**Rattus norvegicus Osbpl5 – Oxysterol-binding protein [A0A0G2JV78]**

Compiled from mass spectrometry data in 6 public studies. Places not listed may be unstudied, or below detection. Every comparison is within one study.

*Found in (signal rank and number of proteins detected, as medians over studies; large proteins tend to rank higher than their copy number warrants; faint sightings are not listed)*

bone marrow mesenchymal stromal cells: rank 3400 of 7300 (1 study)
cardiomyocytes: rank 3200 of 5500 (1 study)
glomerulus: rank 4100 of 6200 (1 study)

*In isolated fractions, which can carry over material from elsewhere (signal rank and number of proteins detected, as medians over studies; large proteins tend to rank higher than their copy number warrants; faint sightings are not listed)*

L6 myoblasts, membranes: rank 1200 of 6200 (1 study)

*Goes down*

7-day myotubes vs undifferentiated myoblasts, in membrane-enriched fraction of rat L6 myoblast cell line differentiated into myotubes: 1.3× (n=3)

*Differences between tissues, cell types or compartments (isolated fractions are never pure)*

nucleus vs total lysate, in Rattus norvegicus INS-1E cells: 4.6× higher (n=3)

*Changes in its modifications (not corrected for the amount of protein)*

S746 phosphorylation (A0A0G2JV78): thapsigargin vs untreated, in differentiated rat L6 myotubes: 1.9× higher (n=4)
S749 phosphorylation (A0A0G2JV78): thapsigargin vs untreated, in differentiated rat L6 myotubes: 1.9× higher (n=4)
S749 phosphorylation (A0A0G2JV78): hyperosmotic stress vs untreated, in differentiated rat L6 myotubes: 3.2× lower (n=3)